== Succinylcarnitine ==

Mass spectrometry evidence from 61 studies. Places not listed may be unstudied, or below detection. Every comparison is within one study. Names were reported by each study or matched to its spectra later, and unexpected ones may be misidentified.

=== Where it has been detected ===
- blood plasma (Homo sapiens)  12 studies
- blood serum (Mus musculus)  6 studies
- blood serum (Homo sapiens)  3 studies
- cecal contents (Mus musculus)  3 studies
- blood plasma (Mus musculus)  3 studies
- heart (Mus musculus)  3 studies
- gastrocnemius muscle (Mus musculus)  3 studies
- skeletal muscle (Bos taurus)  2 studies
- feces (Homo sapiens)  2 studies
- urine (Homo sapiens)  2 studies
- lung (Mus musculus)  2 studies
- colon contents (Mus musculus)  2 studies
- right ventricle (Rattus norvegicus)  2 studies
- larva (Danio rerio)  1 study
- blood serum (Homo sapiens with Plasmodium falciparum)  1 study
- liver (Homo sapiens)  1 study
- fibroblasts (Homo sapiens)  1 study
- fallopian tube epithelial cells (Homo sapiens)  1 study
- ovarian cancer cells (Homo sapiens)  1 study
- red blood cells (Homo sapiens)  1 study
- cerebrospinal fluid (Homo sapiens)  1 study
- lymphoblastoid cells (Homo sapiens)  1 study
- IMR-90 cells (Homo sapiens)  1 study
- clear cell renal cell carcinoma (Homo sapiens)  1 study
- kidney (Homo sapiens)  1 study
- hindbrain (Mus musculus)  1 study
- cecal contents (Mus musculus with Clostridioides difficile)  1 study
- blood (Mus musculus)  1 study
- feces (Mus musculus)  1 study
- skeletal muscle (Mus musculus)  1 study
- soft tissue sarcoma (Mus musculus)  1 study
- blood plasma (Mus musculus with Plasmodium chabaudi)  1 study
- cecum (Mus musculus with Escherichia coli)  1 study
- cecum (Mus musculus)  1 study
- liver (Mus musculus)  1 study
- bone marrow-derived macrophages (Mus musculus)  1 study
- cultured kidney cells (Mus musculus)  1 study
- small intestine (Mus musculus)  1 study
- colon mucosa (Mus musculus)  1 study
- stomach contents (Mus musculus)  1 study
- proximal small intestine contents (Mus musculus)  1 study
- mid small intestine contents (Mus musculus)  1 study
- distal small intestine contents (Mus musculus)  1 study
- red blood cells (Mus musculus)  1 study
- CD8+ T cells (Mus musculus)  1 study
- hippocampus (Rattus norvegicus)  1 study
- tadpole (Xenopus tropicalis)  1 study
- whole tadpole (Xenopus tropicalis)  1 study
- feces (microbial community with Homo sapiens)  1 study

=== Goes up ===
- blood plasma of obese adults vs blood plasma of lean adults without neuropathy | obese with neuropathy vs lean controls | 1.5-fold (n=43)
- blood plasma of healthy adults with overweight or obesity | high-dose glucagon infusion 4 h vs before infusion | 1.8-fold (n=10)
- serum of mice | 8% hypoxia for 2 days vs normoxia | 1.6-fold (n=8)
- luminal contents of the cecum of C57BL/6 mice | amoxicillin vs vehicle | 1.9-fold (n=6)
- luminal contents of the distal small intestine of C57BL/6 mice | amoxicillin vs vehicle | 2.5-fold (n=6)
- hearts of aged (24-month-old) male C57BL/6J mice | LPS (1 mg/kg, 18 h) vs sham control | 1.5-fold (n=5)
- hearts of young adult (10-week-old) male C57BL/6J mice | LPS (3 mg/kg, 18 h) vs sham control | 3.7-fold (n=6)
- whole 5 dpf zebrafish larvae (pools of 10) | CID661578 (10 µM, 24 h) vs DMSO | 1.6-fold (n=6)
- right ventricular free wall of adult male rats | SC144 vs vehicle, both in monocrotaline rats | 2.4-fold (n=10)
- whole stage 41-43 Xenopus tropicalis tadpoles | g6pdi vs DMSO | 2.1-fold (n=3)

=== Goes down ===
- serum of male C57BL/6 STAM-model mice at 7 weeks of age | STZ plus high-fat diet (STAM) vs control at 7 weeks of age | 3.1-fold (n=5)
- serum of male C57BL/6 STAM-model mice at 10 weeks of age | STZ plus high-fat diet (STAM) vs control at 10 weeks of age | 2.2-fold (n=5)
- cecal content of cefoperazone-treated adult C57BL/6 mice | 30 h after C. difficile challenge vs before challenge | 8.9-fold (n=7)
- stool of people with primary Clostridioides difficile infection | week 2 vs week 1 after diagnosis | 2.4-fold (n=46)
- gastrocnemius muscle of 4-month-old male FoxO1,3,4flox/flox mice | 11-day hindlimb immobilization vs control | 2.4-fold (n=4)
- hearts of young adult (10-week-old) male C57BL/6J mice | TB-peptide after LPS vs LPS alone (3 mg/kg LPS, 18 h) | 2.3-fold (n=6)
- heart tissue of mice | transverse aortic constriction vs sham surgery, both on vehicle | 4-fold (n=4)
- right ventricular free wall of adult male rats | monocrotaline with vehicle vs control | 1.9-fold (n=10)

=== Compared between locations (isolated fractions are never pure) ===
- Homo sapiens | ccRCC tumour vs adjacent normal kidney, both sampled intraoperatively in vivo | 2.1-fold lower (n=5)